## IGKV2D-40, Immunoglobulin kappa variable 2D-40, Homo sapiens [P01614]

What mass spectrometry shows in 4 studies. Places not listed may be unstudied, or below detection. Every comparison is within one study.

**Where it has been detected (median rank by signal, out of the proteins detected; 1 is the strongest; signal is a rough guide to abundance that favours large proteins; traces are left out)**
semen | #570 of 1800 (1 study)

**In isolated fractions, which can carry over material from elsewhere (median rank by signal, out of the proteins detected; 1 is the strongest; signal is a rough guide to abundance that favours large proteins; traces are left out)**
myeloma plasma cells, cell surface | #16 of 2000 (1 study)

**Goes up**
tissue-engineered human veins | reconditioning with whole blood vs decellularized | 5.9-fold (n=15)

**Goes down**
whole unstimulated saliva of healthy adults in an experimental gingivitis study | day 35 vs day 0 | 3.5-fold (n=10)